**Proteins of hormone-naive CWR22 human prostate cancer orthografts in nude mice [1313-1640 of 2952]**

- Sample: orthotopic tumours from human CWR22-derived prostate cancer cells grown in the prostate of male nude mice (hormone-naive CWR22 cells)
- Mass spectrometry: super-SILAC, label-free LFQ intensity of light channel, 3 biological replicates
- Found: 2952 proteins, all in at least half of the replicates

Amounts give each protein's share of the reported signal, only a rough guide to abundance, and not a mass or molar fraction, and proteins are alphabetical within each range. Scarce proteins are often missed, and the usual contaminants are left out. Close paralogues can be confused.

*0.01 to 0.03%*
gene,accession,name
ACSM3,Q53FZ2,"Acyl-coenzyme A synthetase ACSM3, mitochondrial"
ALDH2,P05091,"Aldehyde dehydrogenase, mitochondrial"
ALG1,Q9BT22,Chitobiosyldiphosphodolichol beta-mannosyltransferase
ALG6,Q9Y672,"Dolichyl pyrophosphate Man9GlcNAc2 alpha-1,3-glucosyltransferase"
ARG2,P78540,"Arginase-2, mitochondrial"
ASPSCR1,Q9BZE9,Tether containing UBX domain for GLUT4
ATP2C1,P98194,Calcium-transporting ATPase type 2C member 1
ATP6V1G1,O75348,V-type proton ATPase subunit G 1
ATPase,Q9B1A3,ATP synthase protein 8
AVL9,Q8NBF6,Late secretory pathway protein AVL9 homolog
BCKDHA,P12694,"2-oxoisovalerate dehydrogenase subunit alpha, mitochondrial"
BCKDHB,P21953,"2-oxoisovalerate dehydrogenase subunit beta, mitochondrial"
BPNT1,O95861,"3'(2'),5'-bisphosphate nucleotidase 1"
C17orf75,Q9HAS0,Protein Njmu-R1
CAPZA2,P47755,F-actin-capping protein subunit alpha-2
CCDC22,O60826,Coiled-coil domain-containing protein 22
CD276,Q5ZPR3,CD276 antigen
CD47,Q08722,Leukocyte surface antigen CD47
CDKN2AIP,Q9NXV6,CDKN2A-interacting protein
CIAO3,Q9H6Q4,Cytosolic iron-sulfur assembly component 3
CIRBP,Q14011,Cold-inducible RNA-binding protein
CLSTN1,O94985,Calsyntenin-1
CLTC,Q00610,Clathrin heavy chain 1
COG1,Q8WTW3,Conserved oligomeric Golgi complex subunit 1
COLGALT1,Q8NBJ5,Procollagen galactosyltransferase 1
COMTD1,Q86VU5,Catechol O-methyltransferase domain-containing protein 1
COPG1,Q9Y678,Coatomer subunit gamma-1
COQ3,Q9NZJ6,"Ubiquinone biosynthesis O-methyltransferase, mitochondrial"
COQ7,Q99807,"NADPH-dependent 3-demethoxyubiquinone 3-hydroxylase, mitochondrial"
COQ8A,Q8NI60,"Atypical kinase COQ8A, mitochondrial"
CPD,O75976,Carboxypeptidase D
CPSF1,Q10570,Cleavage and polyadenylation specificity factor subunit 1
CSDE1,O75534,Cold shock domain-containing protein E1
CTNNA1,P35221,Catenin alpha-1
CTSC,P53634,Dipeptidyl peptidase 1
CXADR,P78310,Coxsackievirus and adenovirus receptor
DCTN3,O75935,Dynactin subunit 3
DDX42,Q86XP3,ATP-dependent RNA helicase DDX42
DEGS1,O15121,Sphingolipid delta(4)-desaturase DES1
DIP2B,Q9P265,Disco-interacting protein 2 homolog B
DNAJC17,Q9NVM6,DnaJ homolog subfamily C member 17
DPP4,P27487,Dipeptidyl peptidase 4
DUSP3,P51452,Dual specificity protein phosphatase 3
EHMT1,Q9H9B1,Histone-lysine N-methyltransferase EHMT1
EIF2B2,P49770,Translation initiation factor eIF2B subunit beta
EIF2B3,Q9NR50,Translation initiation factor eIF2B subunit gamma
EIF2B5,Q13144,Translation initiation factor eIF2B subunit epsilon
ETHE1,O95571,"Persulfide dioxygenase ETHE1, mitochondrial"
FANCI,Q9NVI1,Fanconi anemia group I protein
FIBP,O43427,Acidic fibroblast growth factor intracellular-binding protein
FKBP10,Q96AY3,Peptidyl-prolyl cis-trans isomerase FKBP10
FN3KRP,Q9HA64,Ketosamine-3-kinase
G6PC3,Q9BUM1,Glucose-6-phosphatase 3
GCC2,Q8IWJ2,GRIP and coiled-coil domain-containing protein 2
GCFC2,P16383,Intron Large complex component GCFC2
GDF15,Q99988,Growth/differentiation factor 15
GLB1,P16278,Beta-galactosidase
GOLIM4,O00461,Golgi integral membrane protein 4
GOLM2,Q6P4E1,Protein GOLM2
GSPT1,P15170,Eukaryotic peptide chain release factor GTP-binding subunit ERF3A
HARS1,P12081,"Histidine--tRNA ligase, cytoplasmic"
HGH1,Q9BTY7,Protein HGH1 homolog
HOOK1,Q9UJC3,Protein Hook homolog 1
HPRT1,P00492,Hypoxanthine-guanine phosphoribosyltransferase
HS1BP3,Q53T59,HCLS1-binding protein 3
HSDL1,Q3SXM5,Inactive hydroxysteroid dehydrogenase-like protein 1
IBA57,Q5T440,"Iron-sulfur cluster assembly factor IBA57, mitochondrial"
ITGA2,P17301,Integrin alpha-2
KLC2,Q9H0B6,Kinesin light chain 2
LIG1,P18858,DNA ligase 1
LRSAM1,Q6UWE0,E3 ubiquitin-protein ligase LRSAM1
M6PR,P20645,Cation-dependent mannose-6-phosphate receptor
MAIP1,Q8WWC4,"m-AAA protease-interacting protein 1, mitochondrial"
MBD3,O95983,Methyl-CpG-binding domain protein 3
MDN1,Q9NU22,Midasin
MECR,Q9BV79,"Enoyl-[acyl-carrier-protein] reductase, mitochondrial"
MGST3,O14880,"Glutathione S-transferase 3, mitochondrial"
MON1B,Q7L1V2,Vacuolar fusion protein MON1 homolog B
MRPL14,Q6P1L8,Large ribosomal subunit protein uL14m
MRPL18,Q9H0U6,Large ribosomal subunit protein uL18m
MRPL40,Q9NQ50,Large ribosomal subunit protein mL40
MRPL48,Q96GC5,Large ribosomal subunit protein mL48
MRTO4,Q9UKD2,mRNA turnover protein 4 homolog
MSMO1,Q15800,Methylsterol monooxygenase 1
MTHFD2,P13995,"Bifunctional methylenetetrahydrofolate dehydrogenase/cyclohydrolase, mitochondrial"
MTR,Q99707,Methionine synthase
MTREX,P42285,Exosome RNA helicase MTR4
MUC13,Q9H3R2,Mucin-13
NAAA,Q02083,N-acylethanolamine-hydrolyzing acid amidase
NARS2,Q96I59,Asparaginyl-tRNA synthetase
NDUFAF4,Q9P032,NADH dehydrogenase [ubiquinone] 1 alpha subcomplex assembly factor 4
NDUFC2/NDUFC2-KCTD14,O95298,NADH dehydrogenase [ubiquinone] 1 subunit C2
NELFB,Q8WX92,Negative elongation factor B
NELFCD,Q8IXH7,Negative elongation factor C/D
NOC4L,Q9BVI4,Nucleolar complex protein 4 homolog
NUP58,Q9BVL2,Nucleoporin p58/p45
NUP88,Q99567,Nuclear pore complex protein Nup88
OCIAD1,Q9NX40,OCIA domain-containing protein 1
ORC2,Q13416,Origin recognition complex subunit 2
OXSM,Q9NWU1,"3-oxoacyl-[acyl-carrier-protein] synthase, mitochondrial"
PAFAH1B2,P68402,Platelet-activating factor acetylhydrolase IB subunit alpha2
PAK4,O96013,Serine/threonine-protein kinase PAK 4
PBRM1,Q86U86,Protein polybromo-1
PCM1,Q15154,Pericentriolar material 1 protein
PDHA1,P08559,"Pyruvate dehydrogenase E1 component subunit alpha, somatic form, mitochondrial"
PIGS,Q96S52,GPI-anchor transamidase component PIGS
PKN2,Q16513,Serine/threonine-protein kinase N2
PKP2,Q99959,Plakophilin-2
PLGRKT,Q9HBL7,Plasminogen receptor (KT)
PLS3,P13797,Plastin-3
PMM2,O15305,Phosphomannomutase 2
PPAN,Q9NQ55,Suppressor of SWI4 1 homolog
PPP5C,P53041,Serine/threonine-protein phosphatase 5
PPP6R3,Q5H9R7,Serine/threonine-protein phosphatase 6 regulatory subunit 3
PRRC2A,P48634,Protein PRRC2A
PSMA1,P25786,Proteasome subunit alpha type-1
PSMB7,Q99436,Proteasome subunit beta type-7
PSMD6,Q15008,26S proteasome non-ATPase regulatory subunit 6
PSMG2,Q969U7,Proteasome assembly chaperone 2
PTPMT1,Q8WUK0,Phosphatidylglycerophosphatase and protein-tyrosine phosphatase 1
PTPN23,Q9H3S7,Tyrosine-protein phosphatase non-receptor type 23
PTPN6,P29350,Tyrosine-protein phosphatase non-receptor type 6
PTPRJ,Q12913,Receptor-type tyrosine-protein phosphatase eta
PYCR2,Q96C36,Pyrroline-5-carboxylate reductase 2
QDPR,P09417,Dihydropteridine reductase
RAB3GAP1,Q15042,Rab3 GTPase-activating protein catalytic subunit
RAB3GAP2,Q9H2M9,Rab3 GTPase-activating protein non-catalytic subunit
RALGAPB,Q86X10,Ral GTPase-activating protein subunit beta
RANBP3,Q9H6Z4,Ran-binding protein 3
RANBP6,O60518,Ran-binding protein 6
RCN1,Q15293,Reticulocalbin-1
RIOX2,Q8IUF8,Ribosomal oxygenase 2
RPF2,Q9H7B2,Ribosome production factor 2 homolog
RPP30,P78346,Ribonuclease P protein subunit p30
RPS19,P39019,Small ribosomal subunit protein eS19
RUSF1,Q96GQ5,RUS family member 1
SAFB,Q15424,Scaffold attachment factor B1
SART1,O43290,U4/U6.U5 tri-snRNP-associated protein 1
SART3,Q15020,"Spliceosome associated factor 3, U4/U6 recycling protein"
SEC11C,Q9BY50,Signal peptidase complex catalytic subunit SEC11C
SEC24A,O95486,Protein transport protein Sec24A
SETD7,Q8WTS6,Histone-lysine N-methyltransferase SETD7
SGTA,O43765,Small glutamine-rich tetratricopeptide repeat-containing protein alpha
SH3GL1,Q99961,Endophilin-A2
SHPK,Q9UHJ6,Sedoheptulokinase
SLC30A9,Q6PML9,"Proton-coupled zinc antiporter SLC30A9, mitochondrial"
SLC39A14,Q15043,Metal cation symporter ZIP14
SLK,Q9H2G2,STE20-like serine/threonine-protein kinase
SNX27,Q96L92,Sorting nexin-27
SNX5,Q9Y5X3,Sorting nexin-5
SPAG9,O60271,C-Jun-amino-terminal kinase-interacting protein 4
SPINT2,O43291,Kunitz-type protease inhibitor 2
SRRT,Q9BXP5,Serrate RNA effector molecule homolog
STAT1,P42224,Signal transducer and activator of transcription 1-alpha/beta
STBD1,O95210,Starch-binding domain-containing protein 1
STUB1,Q9UNE7,E3 ubiquitin-protein ligase CHIP
STX12,Q86Y82,Syntaxin-12
STX18,Q9P2W9,Syntaxin-18
SYMPK,Q92797,Symplekin
TARDBP,Q13148,TAR DNA-binding protein 43
TELO2,Q9Y4R8,Telomere length regulation protein TEL2 homolog
THOC1,Q96FV9,THO complex subunit 1
TMEM43,Q9BTV4,Transmembrane protein 43
TOMM20,Q15388,Mitochondrial import receptor subunit TOM20 homolog
TOMM34,Q15785,Mitochondrial import receptor subunit TOM34
TOP2B,Q02880,DNA topoisomerase 2-beta
TOR1A,O14656,Torsin-1A
TOR1B,O14657,Torsin-1B
TRAF2,Q12933,TNF receptor-associated factor 2
TREX1,Q9NSU2,Three-prime repair exonuclease 1
TRMT61A,Q96FX7,tRNA (adenine(58)-N(1))-methyltransferase catalytic subunit TRMT61A
TRNT1,Q96Q11,"CCA tRNA nucleotidyltransferase 1, mitochondrial"
TRUB1,Q8WWH5,Pseudouridylate synthase TRUB1
TST,Q16762,Thiosulfate sulfurtransferase
TUBG1/TUBG2,P23258,Tubulin gamma-1 chain
UBAP2L,Q14157,Ubiquitin-associated protein 2-like
UBE3A,Q05086,Ubiquitin-protein ligase E3A
UPF1,Q92900,Regulator of nonsense transcripts 1
USP9X,Q93008,Ubiquitin carboxyl-terminal hydrolase 9X
UTP15,Q8TED0,U3 small nucleolar RNA-associated protein 15 homolog
UTP6,Q9NYH9,U3 small nucleolar RNA-associated protein 6 homolog
VPS13C,Q709C8,Intermembrane lipid transfer protein VPS13C
VPS35,Q96QK1,Vacuolar protein sorting-associated protein 35
VPS53,Q5VIR6,Vacuolar protein sorting-associated protein 53 homolog
WASHC5,Q12768,WASH complex subunit 5
WDHD1,O75717,WD repeat and HMG-box DNA-binding protein 1
ZYX,Q15942,Zyxin

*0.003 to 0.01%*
gene,accession,name
ABCD3,P28288,ATP-binding cassette sub-family D member 3
ACE,P12821,Angiotensin-converting enzyme
ACTR10,Q9NZ32,Actin-related protein 10
AKAP1,Q92667,"A-kinase anchor protein 1, mitochondrial"
ALG5,Q9Y673,Dolichyl-phosphate beta-glucosyltransferase
ANKFY1,Q9P2R3,Rabankyrin-5
APAF1,O14727,Apoptotic protease-activating factor 1
APOO,Q9BUR5,MICOS complex subunit MIC26
APPL1,Q9UKG1,DCC-interacting protein 13-alpha
AQR,O60306,RNA helicase aquarius
ASL,P04424,Argininosuccinate lyase
ASMTL,O95671,Probable bifunctional dTTP/UTP pyrophosphatase/methyltransferase protein
ATM,Q13315,Serine-protein kinase ATM
BAZ2A,Q9UIF9,Bromodomain adjacent to zinc finger domain protein 2A
BRAT1,Q6PJG6,Integrator complex assembly factor BRAT1
BRCC3,P46736,Lys-63-specific deubiquitinase BRCC36
BRI3BP,Q8WY22,BRI3-binding protein
CAPNS1,P04632,Calpain small subunit 1
CBR3,O75828,Carbonyl reductase [NADPH] 3
CHAMP1,Q96JM3,Chromosome alignment-maintaining phosphoprotein 1
CHCHD4,Q8N4Q1,Mitochondrial intermembrane space import and assembly protein 40
CHCHD6,Q9BRQ6,MICOS complex subunit MIC25
CHERP,Q8IWX8,Calcium homeostasis endoplasmic reticulum protein
CIAO1,O76071,Probable cytosolic iron-sulfur protein assembly protein CIAO1
CLCC1,Q96S66,Chloride channel CLIC-like protein 1
COG8,Q96MW5,Conserved oligomeric Golgi complex subunit 8
COX5B,P10606,"Cytochrome c oxidase subunit 5B, mitochondrial"
COX6B1,P14854,Cytochrome c oxidase subunit 6B1
CPPED1,Q9BRF8,Serine/threonine-protein phosphatase CPPED1
CPSF6,Q16630,Cleavage and polyadenylation specificity factor subunit 6
CTSA,P10619,Lysosomal protective protein
CTTN,Q14247,Src substrate cortactin
DDX20,Q9UHI6,Probable ATP-dependent RNA helicase DDX20
DDX27,Q96GQ7,Probable ATP-dependent RNA helicase DDX27
DDX3Y,O15523,ATP-dependent RNA helicase DDX3Y
DFFB,O76075,DNA fragmentation factor subunit beta
DHX29,Q7Z478,ATP-dependent RNA helicase DHX29
DIAPH2,O60879,Protein diaphanous homolog 2
DNAJC1,Q96KC8,DnaJ homolog subfamily C member 1
DOHH,Q9BU89,Deoxyhypusine hydroxylase
DPYSL3,Q14195,Dihydropyrimidinase-related protein 3
DRG2,P55039,Developmentally-regulated GTP-binding protein 2
EIF3G,O75821,Eukaryotic translation initiation factor 3 subunit G
EXOC4,Q96A65,Exocyst complex component 4
EXOSC5,Q9NQT4,Exosome complex component RRP46
FAHD2A/FAHD2B,Q96GK7,"Oxaloacetate tautomerase FAHD2A, mitochondrial"
FAM98B,Q52LJ0,Protein FAM98B
FASTKD5,Q7L8L6,"FAST kinase domain-containing protein 5, mitochondrial"
GAMT,Q14353,Guanidinoacetate N-methyltransferase
GBA1,P04062,Lysosomal acid glucosylceramidase
GCDH,Q92947,"Glutaryl-CoA dehydrogenase, mitochondrial"
GLRX,P35754,Glutaredoxin-1
GLUL,P15104,Glutamine synthetase
GMDS,O60547,"GDP-mannose 4,6 dehydratase"
GOSR1,O95249,Golgi SNAP receptor complex member 1
GPD1L,Q8N335,Glycerol-3-phosphate dehydrogenase 1-like protein
HACL1,Q9UJ83,2-hydroxyacyl-CoA lyase 1
HCCS,P53701,Holocytochrome c-type synthase
HDHD3,Q9BSH5,Haloacid dehalogenase-like hydrolase domain-containing protein 3
HEXA,P06865,Beta-hexosaminidase subunit alpha
HGS,O14964,Hepatocyte growth factor-regulated tyrosine kinase substrate
HOOK2,Q96ED9,Protein Hook homolog 2
HSD17B7,P56937,3-keto-steroid reductase/17-beta-hydroxysteroid dehydrogenase 7
HTRA2,O43464,"Serine protease HTRA2, mitochondrial"
IQGAP2,Q13576,Ras GTPase-activating-like protein IQGAP2
LAMTOR3,Q9UHA4,Ragulator complex protein LAMTOR3
LIMD1,Q9UGP4,LIM domain-containing protein 1
LPCAT3,Q6P1A2,Lysophospholipid acyltransferase 5
LPP,Q93052,Lipoma-preferred partner
MAPK1,P28482,Mitogen-activated protein kinase 1
METTL26,Q96S19,Methyltransferase-like 26
MKI67,P46013,Proliferation marker protein Ki-67
MRPL15,Q9P015,Large ribosomal subunit protein uL15m
MRPL22,Q9NWU5,Large ribosomal subunit protein uL22m
MRPS24,Q96EL2,Small ribosomal subunit protein uS3m
MYO1D,O94832,Unconventional myosin-Id
NBAS,A2RRP1,NBAS subunit of NRZ tethering complex
NEK9,Q8TD19,Serine/threonine-protein kinase Nek9
NFS1,Q9Y697,Cysteine desulfurase
NMD3,Q96D46,60S ribosomal export protein NMD3
NOL7,Q9UMY1,U3 small nucleolar RNA-associated protein NOL7
NOP14,P78316,Nucleolar protein 14
NUP35,Q8NFH5,Nucleoporin NUP35
NUP37,Q8NFH4,Nucleoporin Nup37
ORC3,Q9UBD5,Origin recognition complex subunit 3
OVCA2,Q8WZ82,Esterase OVCA2
PARS2,Q7L3T8,"Probable proline--tRNA ligase, mitochondrial"
PIP4K2C,Q8TBX8,Phosphatidylinositol 5-phosphate 4-kinase type-2 gamma
PLIN2,Q99541,Perilipin-2
POLR1F,Q3B726,DNA-directed RNA polymerase I subunit RPA43
POLRMT,O00411,"DNA-directed RNA polymerase, mitochondrial"
POP1,Q99575,Ribonucleases P/MRP protein subunit POP1
PRUNE1,Q86TP1,Exopolyphosphatase PRUNE1
PTRH2,Q9Y3E5,"Peptidyl-tRNA hydrolase 2, mitochondrial"
PTRHD1,Q6GMV3,Putative peptidyl-tRNA hydrolase PTRHD1
PWP1,Q13610,Periodic tryptophan protein 1 homolog
RAI14,Q9P0K7,Ankycorbin
RALA,P11233,Ras-related protein Ral-A
RETSAT,Q6NUM9,"All-trans-retinol 13,14-reductase"
RFC1,P35251,Replication factor C subunit 1
RHPN2,Q8IUC4,Rhophilin-2
RIC8A,Q9NPQ8,Chaperone Ric-8A
RLIG1,Q8N999,RNA ligase 1
RPS6KA1,Q15418,Ribosomal protein S6 kinase alpha-1
SAFB2,Q14151,Scaffold attachment factor B2
SDF4,Q9BRK5,45 kDa calcium-binding protein
SELENOM,Q8WWX9,Selenoprotein M
SENP8,Q96LD8,Sentrin-specific protease 8
SERBP1,Q8NC51,SERPINE1 mRNA-binding protein 1
SF3A1,Q15459,Splicing factor 3A subunit 1
SLC16A3,O15427,Monocarboxylate transporter 4
STAT6,P42226,Signal transducer and activator of transcription 6
SUCLG1,P53597,"Succinate--CoA ligase [ADP/GDP-forming] subunit alpha, mitochondrial"
SUGP2,Q8IX01,SURP and G-patch domain-containing protein 2
TAF15,Q92804,TATA-binding protein-associated factor 2N
TBC1D5,Q92609,TBC1 domain family member 5
TCERG1,O14776,Transcription elongation regulator 1
THOC5,Q13769,THO complex subunit 5
TM7SF2,O76062,Delta(14)-sterol reductase TM7SF2
TMT1B,Q6UX53,Thiol S-methyltransferase TMT1B
TOR1AIP2,Q8NFQ8,Torsin-1A-interacting protein 2
TPD52L1,Q16890,Tumor protein D53
TRAFD1,O14545,TRAF-type zinc finger domain-containing protein 1
TRPT1,Q86TN4,tRNA 2'-phosphotransferase 1
TSG101,Q99816,Tumor susceptibility gene 101 protein
TSTD1,Q8NFU3,Thiosulfate:glutathione sulfurtransferase
TUT1,Q9H6E5,Speckle targeted PIP5K1A-regulated poly(A) polymerase
UBE2T,Q9NPD8,Ubiquitin-conjugating enzyme E2 T
UBL4A,P11441,Ubiquitin-like protein 4A
UNG,P13051,Uracil-DNA glycosylase
UQCRB,P14927,Cytochrome b-c1 complex subunit 7
USP54,Q70EL1,Ubiquitin carboxyl-terminal hydrolase 54
UTP11,Q9Y3A2,Probable U3 small nucleolar RNA-associated protein 11
UTP14A,Q9BVJ6,U3 small nucleolar RNA-associated protein 14 homolog A
UTP4,Q969X6,U3 small nucleolar RNA-associated protein 4 homolog
VTI1B,Q9UEU0,Vesicle transport through interaction with t-SNAREs homolog 1B
WDR75,Q8IWA0,WD repeat-containing protein 75
ZC3HC1,Q86WB0,Zinc finger C3HC-type protein 1
ZNF460,Q14592,Zinc finger protein 460
ZNF512,Q96ME7,Zinc finger protein 512
ZPR1,O75312,Zinc finger protein ZPR1